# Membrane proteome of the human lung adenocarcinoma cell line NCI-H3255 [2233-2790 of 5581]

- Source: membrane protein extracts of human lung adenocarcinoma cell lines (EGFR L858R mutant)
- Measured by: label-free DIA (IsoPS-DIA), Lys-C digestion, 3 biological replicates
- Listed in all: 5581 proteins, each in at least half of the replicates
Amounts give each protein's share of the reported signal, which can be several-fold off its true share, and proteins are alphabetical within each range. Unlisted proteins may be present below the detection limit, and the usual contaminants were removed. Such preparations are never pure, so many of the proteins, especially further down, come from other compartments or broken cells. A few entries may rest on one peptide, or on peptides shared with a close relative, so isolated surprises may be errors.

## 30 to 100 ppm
gene	name
ABCA3	Phospholipid-transporting ATPase ABCA3
ABHD16A	Phosphatidylserine lipase ABHD16A
ADGRL3	Adhesion G protein-coupled receptor L3
AIMP2	Aminoacyl tRNA synthase complex-interacting multifunctional protein 2
ALDH1A1	Aldehyde dehydrogenase 1A1
ANK3	Ankyrin-3
ANKRD28	Serine/threonine-protein phosphatase 6 regulatory ankyrin repeat subunit A
ANXA11	Annexin A11
AP1M1	AP-1 complex subunit mu-1
AP2S1	AP-2 complex subunit sigma
AP3M2	AP-3 complex subunit mu-2
AQR	RNA helicase aquarius
ARL15	ADP-ribosylation factor-like protein 15
ATP11B	Phospholipid-transporting ATPase IF
ATP13A2	Polyamine-transporting ATPase 13A2
ATP1A3	Sodium/potassium-transporting ATPase subunit alpha-3
ATP5PO	ATP synthase peripheral stalk subunit OSCP, mitochondrial
AURKAIP1	Small ribosomal subunit protein mS38
B3GNT2	N-acetyllactosaminide beta-1,3-N-acetylglucosaminyltransferase 2
B4GAT1	Beta-1,4-glucuronyltransferase 1
BAIAP2	BAR/IMD domain-containing adapter protein 2
BCAM	Basal cell adhesion molecule
BCL2L12	Bcl-2-like protein 12
BMPR2	Bone morphogenetic protein receptor type-2
CAB39	Calcium-binding protein 39
CACFD1	Calcium channel flower homolog
CAT	Catalase
CAV2	Caveolin-2
CCDC93	Coiled-coil domain-containing protein 93
CCNB2	G2/mitotic-specific cyclin-B2
CDK5RAP3	CDK5 regulatory subunit-associated protein 3
CELF1	CUGBP Elav-like family member 1
CHMP4A	Charged multivesicular body protein 4a
CLCN5	H(+)/Cl(-) exchange transporter 5
CLDN4	Claudin-4
CNST	Consortin
CSNK1A1	Casein kinase I isoform alpha
CSNK1G3	Casein kinase I isoform gamma-3
CYP4F3	Cytochrome P450 4F3
CYP4X1	Cytochrome P450 4X1
DCBLD2	Discoidin, CUB and LCCL domain-containing protein 2
DCTN1	Dynactin subunit 1
DDX18	ATP-dependent RNA helicase DDX18
DDX27	Probable ATP-dependent RNA helicase DDX27
DECR2	Peroxisomal 2,4-dienoyl-CoA reductase [(3E)-enoyl-CoA-producing]
DGKE	Diacylglycerol kinase epsilon
DHX30	ATP-dependent RNA helicase DHX30
DIMT1	Dimethyladenosine transferase
DIP2B	Disco-interacting protein 2 homolog B
DNAJB12	DnaJ homolog subfamily B member 12
DNASE1L1	Deoxyribonuclease-1-like 1
DYNC1LI2	Cytoplasmic dynein 1 light intermediate chain 2
ECI2	Enoyl-CoA delta isomerase 2
EEA1	Early endosome antigen 1
EFCAB13	EF-hand calcium-binding domain-containing protein 13
EFNA1	Ephrin-A1
EIF1B/EIF1	Eukaryotic translation initiation factor 1b
ELOVL6	Very long chain fatty acid elongase 6
EPB41L4A	Band 4.1-like protein 4A
ERAP1	Endoplasmic reticulum aminopeptidase 1
ERCC2	General transcription and DNA repair factor IIH helicase subunit XPD
ETHE1	Persulfide dioxygenase ETHE1, mitochondrial
EXOC6B	Exocyst complex component 6B
FAAH	Fatty-acid amide hydrolase 1
FAM120A	Constitutive coactivator of PPAR-gamma-like protein 1
FARP2	FERM, ARHGEF and pleckstrin domain-containing protein 2
FARSA	Phenylalanine--tRNA ligase alpha subunit
FAU	Ubiquitin-like FUBI-ribosomal protein eS30 fusion protein
FIBP	Acidic fibroblast growth factor intracellular-binding protein
FKBP11	Peptidyl-prolyl cis-trans isomerase FKBP11
FKBP4	Peptidyl-prolyl cis-trans isomerase FKBP4
FSCN1	Fascin
GABARAPL2	Gamma-aminobutyric acid receptor-associated protein-like 2
GALNT5	Polypeptide N-acetylgalactosaminyltransferase 5
GCAT	2-amino-3-ketobutyrate coenzyme A ligase, mitochondrial
GCNT2	N-acetyllactosaminide beta-1,6-N-acetylglucosaminyl-transferase
GET1	Guided entry of tail-anchored proteins factor 1
GGCT	Gamma-glutamylcyclotransferase
GGT7	Glutathione hydrolase 7
GHDC	GH3 domain-containing protein
GLT8D1	Glycosyltransferase 8 domain-containing protein 1
GNPNAT1	Glucosamine 6-phosphate N-acetyltransferase
GPC1	Glypican-1
GPR180	Integral membrane protein GPR180
GRAMD1C	Protein Aster-C
GSK3A	Glycogen synthase kinase-3 alpha
GSTM3	Glutathione S-transferase Mu 3
GTPBP2	GTP-binding protein 2
GTPBP6	Putative GTP-binding protein 6
HARS1	Histidine--tRNA ligase, cytoplasmic
HDGF	Hepatoma-derived growth factor
HID1	Protein HID1
IL18R1	Interleukin-18 receptor 1
ITM2B	Integral membrane protein 2B
KIRREL1	Kin of IRRE-like protein 1
KITLG	Kit ligand
LIPA	Lysosomal acid lipase/cholesteryl ester hydrolase
LLGL2	LLGL scribble cell polarity complex component 2
LRATD2	Protein LRATD2
LRRC1	Leucine-rich repeat-containing protein 1
LYPLA2	Acyl-protein thioesterase 2
MANF	Mesencephalic astrocyte-derived neurotrophic factor
MAPRE1	Microtubule-associated protein RP/EB family member 1
MCM4	DNA replication licensing factor MCM4
MFSD11	UNC93-like protein MFSD11
MFSD8	Major facilitator superfamily domain-containing protein 8
MGAT4B	Alpha-1,3-mannosyl-glycoprotein 4-beta-N-acetylglucosaminyltransferase B
MIGA1	Mitoguardin 1
MOB1B/MOB1A	MOB kinase activator 1B
MOSPD1	Motile sperm domain-containing protein 1
MRPL51	Large ribosomal subunit protein mL51
MRPS17	Small ribosomal subunit protein uS17m
MRTO4	mRNA turnover protein 4 homolog
MT-CYB	Cytochrome b
MT-ND1	NADH-ubiquinone oxidoreductase chain 1
MTA2	Metastasis-associated protein MTA2
MYO1E	Unconventional myosin-Ie
NACA	Nascent polypeptide-associated complex subunit alpha, muscle-specific form
NDFIP1	NEDD4 family-interacting protein 1
NOC2L	Nucleolar complex protein 2 homolog
NPLOC4	Nuclear protein localization protein 4 homolog
NQO1	NAD(P)H dehydrogenase [quinone] 1
NRDC	Nardilysin
NUDT21	Cleavage and polyadenylation specificity factor subunit 5
OCC1	Overexpressed in colon carcinoma 1 protein
OGFRL1	Opioid growth factor receptor-like protein 1
OGT	UDP-N-acetylglucosamine--peptide N-acetylglucosaminyltransferase 110 kDa subunit
PABPC4	Polyadenylate-binding protein 4
PAPSS2	Bifunctional 3'-phosphoadenosine 5'-phosphosulfate synthase 2
PARP9	Protein mono-ADP-ribosyltransferase PARP9
PDF	Peptide deformylase, mitochondrial
PDZD8	PDZ domain-containing protein 8
PES1	Pescadillo homolog
PEX2	Peroxisome biogenesis factor 2
PGAP6	Post-GPI attachment to proteins factor 6
PIGC	Phosphatidylinositol N-acetylglucosaminyltransferase subunit C
PIP4K2C	Phosphatidylinositol 5-phosphate 4-kinase type-2 gamma
PKN1	Serine/threonine-protein kinase N1
PLD2	Phospholipase D2
PNP	Purine nucleoside phosphorylase
POLD1	DNA polymerase delta catalytic subunit
PPIF	Peptidyl-prolyl cis-trans isomerase F, mitochondrial
PRODH	Proline dehydrogenase 1, mitochondrial
PRORP	Mitochondrial ribonuclease P catalytic subunit
PRPF38A	Pre-mRNA-splicing factor 38A
PRPS2	Ribose-phosphate pyrophosphokinase 2
PSMA2	Proteasome subunit alpha type-2
PSMA4	Proteasome subunit alpha type-4
PSMA6	Proteasome subunit alpha type-6
PSMB5	Proteasome subunit beta type-5
PSMD5	26S proteasome non-ATPase regulatory subunit 5
PSMD7	26S proteasome non-ATPase regulatory subunit 7
PTPN2	Tyrosine-protein phosphatase non-receptor type 2
QPCTL	Glutaminyl-peptide cyclotransferase-like protein
RAB7B	Ras-related protein Rab-7b
RAD23B	UV excision repair protein RAD23 homolog B
RAP2C	Ras-related protein Rap-2c
RELL1	RELT-like protein 1
RETREG1	Reticulophagy regulator 1
RHOB	Rho-related GTP-binding protein RhoB
RHOF	Rho-related GTP-binding protein RhoF
RNF5	E3 ubiquitin-protein ligase RNF5
RNPEP	Aminopeptidase B
RPA1	Replication protein A 70 kDa DNA-binding subunit
RPL37A	Large ribosomal subunit protein eL43
RRAGA	Ras-related GTP-binding protein A
RSPRY1	RING finger and SPRY domain-containing protein 1
RSU1	Ras suppressor protein 1
RTRAF	RNA transcription, translation and transport factor protein
S100A11	Protein S100-A11
SAMHD1	Deoxynucleoside triphosphate triphosphohydrolase SAMHD1
SCYL2	SCY1-like protein 2
SEC24C	Protein transport protein Sec24C
SELENOS	Selenoprotein S
SEMA3A	Semaphorin-3A
SERPINB1	Leukocyte elastase inhibitor
SFXN3	Sideroflexin-3
SLC10A7	Sodium/bile acid cotransporter 7
SLC11A2	Natural resistance-associated macrophage protein 2
SLC25A16	Solute carrier family 25 member 16
SLC25A32	Solute carrier family 25 member 32
SLC6A14	Sodium- and chloride-dependent neutral and basic amino acid transporter B(0+)
SLCO4A1	Solute carrier organic anion transporter family member 4A1
SLCO5A1	Solute carrier organic anion transporter family member 5A1
SLTM	SAFB-like transcription modulator
SMC1A	Structural maintenance of chromosomes protein 1A
SMCHD1	Structural maintenance of chromosomes flexible hinge domain-containing protein 1
SNRNP70	U1 small nuclear ribonucleoprotein 70 kDa
SNRPF	Small nuclear ribonucleoprotein F
SNX17	Sorting nexin-17
SON	Protein SON
SORCS2	VPS10 domain-containing receptor SorCS2
SORL1	Sortilin-related receptor
SRP14	Signal recognition particle 14 kDa protein
SRSF3	Serine/arginine-rich splicing factor 3
STK26	Serine/threonine-protein kinase 26
STX16	Syntaxin-16
STXBP5	Syntaxin-binding protein 5
SUCLA2	Succinate--CoA ligase [ADP-forming] subunit beta, mitochondrial
SUMO3/SUMO2/SUMO4	Small ubiquitin-related modifier 3
SYMPK	Symplekin
SYNPO2L	Synaptopodin 2-like protein
TAP1	Antigen peptide transporter 1
TBC1D9B	TBC1 domain family member 9B
TFPI	Tissue factor pathway inhibitor
TJP1	Tight junction protein 1
TLCD4	TLC domain-containing protein 4
TMEM11	Transmembrane protein 11, mitochondrial
TMEM161B	Transmembrane protein 161B
TMEM219	Insulin-like growth factor-binding protein 3 receptor
TMEM248	Transmembrane protein 248
TMEM65	Transmembrane protein 65
TMEM9B	Transmembrane protein 9B
TMPPE	Transmembrane protein with metallophosphoesterase domain
TRIP12	E3 ubiquitin-protein ligase TRIP12
TSC22D2	TSC22 domain family protein 2
TST	Thiosulfate sulfurtransferase
TTC17	Tetratricopeptide repeat protein 17
TVP23B	Golgi apparatus membrane protein TVP23 homolog B
TXNIP	Thioredoxin-interacting protein
UBE2M	NEDD8-conjugating enzyme Ubc12
UBE4A	Ubiquitin conjugation factor E4 A
UQCRQ	Cytochrome b-c1 complex subunit 8
USP10	Ubiquitin carboxyl-terminal hydrolase 10
USP14	Ubiquitin carboxyl-terminal hydrolase 14
VEZT	Vezatin
VPS50	Syndetin
VPS51	Vacuolar protein sorting-associated protein 51 homolog
XPO5	Exportin-5
XYLT2	Xylosyltransferase 2
YARS2	Tyrosine--tRNA ligase, mitochondrial
YIPF6	Protein YIPF6

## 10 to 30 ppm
gene	description
ABCB10	ATP-binding cassette sub-family B member 10, mitochondrial
ABCD4	Lysosomal cobalamin transporter ABCD4
ABI2	Abl interactor 2
ACAT1	Acetyl-CoA acetyltransferase, mitochondrial
ACOT4	Peroxisomal succinyl-coenzyme A thioesterase
ACOT9	Acyl-coenzyme A thioesterase 9, mitochondrial
ACTR1A	Alpha-centractin
ACVR1B	Activin receptor type-1B
ADCK1	AarF domain-containing protein kinase 1
ADGRL2	Adhesion G protein-coupled receptor L2
ADISSP	Adipose-secreted signaling protein
ADNP	Activity-dependent neuroprotector homeobox protein
ADSS2	Adenylosuccinate synthetase isozyme 2
AHR	Aryl hydrocarbon receptor
ALDH1A3	Retinaldehyde dehydrogenase 3
ALPG	Alkaline phosphatase, germ cell type
ANKH	Mineralization regulator ANKH
ANKIB1	Ankyrin repeat and IBR domain-containing protein 1
ANKRD50	Ankyrin repeat domain-containing protein 50
ANXA9	Annexin A9
AP3M1	AP-3 complex subunit mu-1
APEX1	DNA repair nuclease/redox regulator APEX1
ARFGEF2	Brefeldin A-inhibited guanine nucleotide-exchange protein 2
ARHGAP35	Rho GTPase-activating protein 35
ARL6IP1	ADP-ribosylation factor-like protein 6-interacting protein 1
ARMC9	LisH domain-containing protein ARMC9
ARPC5L	Actin-related protein 2/3 complex subunit 5-like protein
ASS1	Argininosuccinate synthase
ATP6V1C1	V-type proton ATPase subunit C 1
ATP6V1D	V-type proton ATPase subunit D
BACE2	Beta-secretase 2
BCL2L1	Bcl-2-like protein 1
BLZF1	Golgin-45
BMPR1A	Bone morphogenetic protein receptor type-1A
BPNT1	3'(2'),5'-bisphosphate nucleotidase 1
BROX	BRO1 domain-containing protein BROX
C4A/C4B	Complement C4-A
CADM1	Cell adhesion molecule 1
CADPS2	Calcium-dependent secretion activator 2
CARMIL1	F-actin-uncapping protein LRRC16A
CCDC171	Coiled-coil domain-containing protein 171
CCM2	Cerebral cavernous malformations 2 protein
CCZ1B/CCZ1	Vacuolar fusion protein CCZ1 homolog B
CENPF	Centromere protein F
CHD7	Chromodomain-helicase-DNA-binding protein 7
CHID1	Chitinase domain-containing protein 1
CHLSN	Protein cholesin
CHMP1A	Charged multivesicular body protein 1a
CHMP3	Charged multivesicular body protein 3
CILK1	Serine/threonine-protein kinase ICK
CLIC6	Chloride intracellular channel protein 6
CLINT1	Clathrin interactor 1
CLPX	ATP-dependent clpX-like chaperone, mitochondrial
CLTA	Clathrin light chain A
CNN2	Calponin-2
COMMD4	COMM domain-containing protein 4
COPG2	Coatomer subunit gamma-2
COQ2	4-hydroxybenzoate polyprenyltransferase, mitochondrial
COX18	Cytochrome c oxidase assembly protein COX18, mitochondrial
CPOX	Oxygen-dependent coproporphyrinogen-III oxidase, mitochondrial
CSDE1	Cold shock domain-containing protein E1
CTPS1	CTP synthase 1
CTPS2	CTP synthase 2
CYP1A1	Cytochrome P450 1A1
CYP4F11	Cytochrome P450 4F11
DAP3	Small ribosomal subunit protein mS29
DCAF7	DDB1- and CUL4-associated factor 7
DCBLD1	Discoidin, CUB and LCCL domain-containing protein 1
DHX29	ATP-dependent RNA helicase DHX29
DIABLO	Diablo IAP-binding mitochondrial protein
DISP2	Protein dispatched homolog 2
DNAH2	Dynein axonemal heavy chain 2
DNAJB2	DnaJ homolog subfamily B member 2
DNAJC14	DnaJ homolog subfamily C member 14
DRAM2	DNA damage-regulated autophagy modulator protein 2
DYNC1I2	Cytoplasmic dynein 1 intermediate chain 2
ECSIT	Evolutionarily conserved signaling intermediate in Toll pathway, mitochondrial
EDC4	Enhancer of mRNA-decapping protein 4
EDEM1	ER degradation-enhancing alpha-mannosidase-like protein 1
EEF1E1	Eukaryotic translation elongation factor 1 epsilon-1
EIF2A	Eukaryotic translation initiation factor 2A
EIF3D	Eukaryotic translation initiation factor 3 subunit D
EIF4E	Eukaryotic translation initiation factor 4E
ELFN2	Protein phosphatase 1 regulatory subunit 29
ELMO3	Engulfment and cell motility protein 3
EML4	Echinoderm microtubule-associated protein-like 4
ENAH	Protein enabled homolog
EPDR1	Mammalian ependymin-related protein 1
EPHA7	Ephrin type-A receptor 7
EPPK1	Epiplakin
ERN1	Serine/threonine-protein kinase/endoribonuclease IRE1
FA2H	Fatty acid 2-hydroxylase
FAM98B	Protein FAM98B
FBXO28	F-box only protein 28
FDXR	NADPH:adrenodoxin oxidoreductase, mitochondrial
FH	Fumarate hydratase, mitochondrial
FRMD5	FERM domain-containing protein 5
FYN	Tyrosine-protein kinase Fyn
GALNT18	Polypeptide N-acetylgalactosaminyltransferase 18
GCLM	Glutamate--cysteine ligase regulatory subunit
GDI1	Rab GDP dissociation inhibitor alpha
GDPD1	Lysophospholipase D GDPD1
GLB1	Beta-galactosidase
GLO1	Lactoylglutathione lyase
GLYR1	Cytokine-like nuclear factor N-PAC
GMPPA	Mannose-1-phosphate guanylyltransferase regulatory subunit alpha
GNA15	Guanine nucleotide-binding protein subunit alpha-15
GOLGA1	Golgin subfamily A member 1
GPD1L	Glycerol-3-phosphate dehydrogenase 1-like protein
GPX4	Phospholipid hydroperoxide glutathione peroxidase GPX4
GTPBP4	GTP-binding protein 4
H1-10	Histone H1.10
HDLBP	Vigilin
HELLS	Lymphoid-specific helicase
HEXA	Beta-hexosaminidase subunit alpha
HIBADH	3-hydroxyisobutyrate dehydrogenase, mitochondrial
HIP1R	Huntingtin-interacting protein 1-related protein
HLA-B	HLA class I histocompatibility antigen, B alpha chain
HLA-DMA	HLA class II histocompatibility antigen, DM alpha chain
HLA-DRA	HLA class II histocompatibility antigen, DR alpha chain
HMGCS1	Hydroxymethylglutaryl-CoA synthase, cytoplasmic
HPGD	15-hydroxyprostaglandin dehydrogenase [NAD(+)]
HPRT1	Hypoxanthine-guanine phosphoribosyltransferase
HSD17B2	17-beta-hydroxysteroid dehydrogenase type 2
HYCC1	Hyccin
IFI16	Gamma-interferon-inducible protein 16
IFITM1/IFITM3/IFITM2	Interferon-induced transmembrane protein 1
IGSF9	Protein turtle homolog A
IL10RB	Interleukin-10 receptor subunit beta
INPPL1	Phosphatidylinositol 3,4,5-trisphosphate 5-phosphatase 2
INTS3	Integrator complex subunit 3
IPO9	Importin-9
IQGAP2	Ras GTPase-activating-like protein IQGAP2
ITCH	E3 ubiquitin-protein ligase Itchy homolog
KANK2	KN motif and ankyrin repeat domain-containing protein 2
KDF1	Keratinocyte differentiation factor 1
KIAA0040	Uncharacterized protein KIAA0040
KIF23	Kinesin-like protein KIF23
KRR1	KRR1 small subunit processome component homolog
L2HGDH	L-2-hydroxyglutarate dehydrogenase, mitochondrial
LANCL1	Glutathione S-transferase LANCL1
LCN2	Neutrophil gelatinase-associated lipocalin
LETMD1	LETM1 domain-containing protein 1
LIPH	Lipase member H
LMTK2	Serine/threonine-protein kinase LMTK2
LRP11	Low-density lipoprotein receptor-related protein 11
LSM2	U6 snRNA-associated Sm-like protein LSm2
LTN1	E3 ubiquitin-protein ligase listerin
MAD2L2	Mitotic spindle assembly checkpoint protein MAD2B
MAGED1	Melanoma-associated antigen D1
MBNL1	Muscleblind-like protein 1
MBOAT2	Membrane-bound glycerophospholipid O-acyltransferase 2
MCFD2	Multiple coagulation factor deficiency protein 2
MCM7	DNA replication licensing factor MCM7
MECR	Enoyl-[acyl-carrier-protein] reductase, mitochondrial
MED24	Mediator of RNA polymerase II transcription subunit 24
MEMO1	Protein MEMO1
MFSD14B	Hippocampus abundant transcript-like protein 1
MGAT4A	Alpha-1,3-mannosyl-glycoprotein 4-beta-N-acetylglucosaminyltransferase A
MIGA2	Mitoguardin 2
MON2	Protein MON2 homolog
MOSPD3	Motile sperm domain-containing protein 3
MPV17	Mitochondrial inner membrane protein Mpv17
MRPL18	Large ribosomal subunit protein uL18m
MRPS10	Small ribosomal subunit protein uS10m
MYCBP	c-Myc-binding protein
MYH14	Myosin-14
MYO5A	Unconventional myosin-Va
NAA20	N-alpha-acetyltransferase 20
NARS1	Asparagine--tRNA ligase, cytoplasmic
NBR1	Next to BRCA1 gene 1 protein
NDST2	Bifunctional heparan sulfate N-deacetylase/N-sulfotransferase 2
NENF	Neudesin
NIPA2	Magnesium transporter NIPA2
NKRF	NF-kappa-B-repressing factor
NMT1	Glycylpeptide N-tetradecanoyltransferase 1
NOP9	Nucleolar protein 9
NTPCR	Cancer-related nucleoside-triphosphatase
NUMA1	Nuclear mitotic apparatus protein 1
NUMB	Protein numb homolog
NUP85	Nuclear pore complex protein Nup85
ORC4	Origin recognition complex subunit 4
OSBPL1A	Oxysterol-binding protein-related protein 1
OSBPL3	Oxysterol-binding protein-related protein 3
OTULINL	Inactive ubiquitin thioesterase OTULINL
PACC1	Proton-activated chloride channel
PAG1	Phosphoprotein associated with glycosphingolipid-enriched microdomains 1
PAK1IP1	p21-activated protein kinase-interacting protein 1
PALS1	Protein PALS1
PAPOLA	Poly(A) polymerase alpha
PARP16	Protein mono-ADP-ribosyltransferase PARP16
PCDHB5	Protocadherin beta-5
PCDHGA10	Protocadherin gamma-A10
PCNT	Pericentrin
PDXDC1	Pyridoxal-dependent decarboxylase domain-containing protein 1
PEDS1	Plasmanylethanolamine desaturase 1
PIEZO1	Piezo-type mechanosensitive ion channel component 1
PIGM	GPI alpha-1,4-mannosyltransferase I, catalytic subunit
PIP4P1	Type 1 phosphatidylinositol 4,5-bisphosphate 4-phosphatase
PIPSL	Putative PIP5K1A and PSMD4-like protein
PITPNB	Phosphatidylinositol transfer protein beta isoform
PKN2	Serine/threonine-protein kinase N2
PLAT	Tissue-type plasminogen activator
PLGRKT	Plasminogen receptor (KT)
PLOD2	Procollagen-lysine,2-oxoglutarate 5-dioxygenase 2
PLPP5	Phospholipid phosphatase 5
PLXNB3	Plexin-B3
PNPLA6	Patatin-like phospholipase domain-containing protein 6
POGLUT3	Protein O-glucosyltransferase 3
PPID	Peptidyl-prolyl cis-trans isomerase D
PPP4R3A	Serine/threonine-protein phosphatase 4 regulatory subunit 3A
PPT1	Palmitoyl-protein thioesterase 1
PRC1	Protein regulator of cytokinesis 1
PRKAA1	5'-AMP-activated protein kinase catalytic subunit alpha-1
PRKCH	Protein kinase C eta type
PSEN2	Presenilin-2
PSMD1	26S proteasome non-ATPase regulatory subunit 1
PSMD10	26S proteasome non-ATPase regulatory subunit 10
PSMD13	26S proteasome non-ATPase regulatory subunit 13
PSMD3	26S proteasome non-ATPase regulatory subunit 3
PSME2	Proteasome activator complex subunit 2
PTGR1	Prostaglandin reductase 1
PTPN13	Tyrosine-protein phosphatase non-receptor type 13
PTPRZ1	Receptor-type tyrosine-protein phosphatase zeta
PWP2	Periodic tryptophan protein 2 homolog
QDPR	Dihydropteridine reductase
RAD50	DNA repair protein RAD50
RARS2	Probable arginine--tRNA ligase, mitochondrial
RBBP4	Histone-binding protein RBBP4
RIF1	Telomere-associated protein RIF1
RIT1	GTP-binding protein Rit1
RMC1	Regulator of MON1-CCZ1 complex
RMND1	Required for meiotic nuclear division protein 1 homolog
RNF114	E3 ubiquitin-protein ligase RNF114
RNF149	E3 ubiquitin-protein ligase RNF149
RNF170	E3 ubiquitin-protein ligase RNF170
RPP30	Ribonuclease P protein subunit p30
RPRD1B	Regulation of nuclear pre-mRNA domain-containing protein 1B
RRP7A	Ribosomal RNA-processing protein 7 homolog A
RRS1	Ribosome biogenesis regulatory protein homolog
S100A9	Protein S100-A9
S1PR2	Sphingosine 1-phosphate receptor 2
SARS1	Serine--tRNA ligase, cytoplasmic
SDHC	Succinate dehydrogenase cytochrome b560 subunit, mitochondrial
SEC23B	Protein transport protein Sec23B
SEC24A	Protein transport protein Sec24A
SEC24D	Protein transport protein Sec24D
SERPINB5	Serpin B5
SH3BGRL3	SH3 domain-binding glutamic acid-rich-like protein 3
SLC12A6	Solute carrier family 12 member 6
SLC19A2	Thiamine transporter 1
SLC1A4	Neutral amino acid transporter A
SLC25A44	Solute carrier family 25 member 44
SLC26A11	Sodium-independent sulfate anion transporter
SLC29A2	Equilibrative nucleoside transporter 2
SLC35C1	GDP-fucose transporter 1
SLC35E2B	Solute carrier family 35 member E2B
SLC4A11	Solute carrier family 4 member 11
SLIRP	SRA stem-loop-interacting RNA-binding protein, mitochondrial
SLITRK6	SLIT and NTRK-like protein 6
SMIM22	Small integral membrane protein 22
SMIM29	Small integral membrane protein 29
SMPD1	Sphingomyelin phosphodiesterase
SMS	Spermine synthase
SMU1	WD40 repeat-containing protein SMU1
SNX8	Sorting nexin-8
SOD1	Superoxide dismutase [Cu-Zn]
SOD2	Superoxide dismutase [Mn], mitochondrial
SPRYD7	SPRY domain-containing protein 7
SRM	Spermidine synthase
SRRM2	Serine/arginine repetitive matrix protein 2
ST6GAL1	Beta-galactoside alpha-2,6-sialyltransferase 1
ST6GALNAC3	Alpha-N-acetylgalactosaminide alpha-2,6-sialyltransferase 3
ST8SIA1	Alpha-N-acetylneuraminide alpha-2,8-sialyltransferase
STBD1	Starch-binding domain-containing protein 1
STK25	Serine/threonine-protein kinase 25
STMN3	Stathmin-3
STX19	Syntaxin-19
SUCLG2	Succinate--CoA ligase [GDP-forming] subunit beta, mitochondrial
SURF1	Surfeit locus protein 1
SYAP1	Synapse-associated protein 1
SYT13	Synaptotagmin-13
TBL1XR1	F-box-like/WD repeat-containing protein TBL1XR1
TBRG4	FAST kinase domain-containing protein 4
TFG	Protein TFG
TGFBR1	TGF-beta receptor type-1
THYN1	Thymocyte nuclear protein 1
TIMM50	Mitochondrial import inner membrane translocase subunit TIM50
TMCC3	Transmembrane and coiled-coil domain protein 3
TMEM104	Transmembrane protein 104
TMEM150C	Transmembrane protein 150C
TMEM18	Transmembrane protein 18
TMEM30B	Cell cycle control protein 50B
TMEM59	Transmembrane protein 59
TNFRSF10B	Tumor necrosis factor receptor superfamily member 10B
TNFSF13	Tumor necrosis factor ligand superfamily member 13
TNKS1BP1	182 kDa tankyrase-1-binding protein
TNPO2	Transportin-2
TNS3	Tensin-3
TOR1A	Torsin-1A
TOR3A	Torsin-3A
TPBG	Trophoblast glycoprotein
TPCN1	Two pore channel protein 1
TPR	Nucleoprotein TPR
TRIM16	Tripartite motif-containing protein 16
TRPA1	Transient receptor potential cation channel subfamily A member 1
TRRAP	Transformation/transcription domain-associated protein
TSG101	Tumor susceptibility gene 101 protein
TSPAN4	Tetraspanin-4
TUSC2	Tumor suppressor candidate 2
TXNRD1	Thioredoxin reductase 1, cytoplasmic
UBA5	Ubiquitin-like modifier-activating enzyme 5
UBA6	Ubiquitin-like modifier-activating enzyme 6
UCHL5	Ubiquitin carboxyl-terminal hydrolase isozyme L5
UGT8	2-hydroxyacylsphingosine 1-beta-galactosyltransferase
USO1	General vesicular transport factor p115
USP33	Ubiquitin carboxyl-terminal hydrolase 33
VCAN	Versican core protein
VPS52	Vacuolar protein sorting-associated protein 52 homolog
VRK1	Serine/threonine-protein kinase VRK1
WDR36	WD repeat-containing protein 36
YIF1B	Protein YIF1B
ZDHHC17	Palmitoyltransferase ZDHHC17
ZDHHC20	Palmitoyltransferase ZDHHC20
ZFYVE26	Zinc finger FYVE domain-containing protein 26
ZNRF3	E3 ubiquitin-protein ligase ZNRF3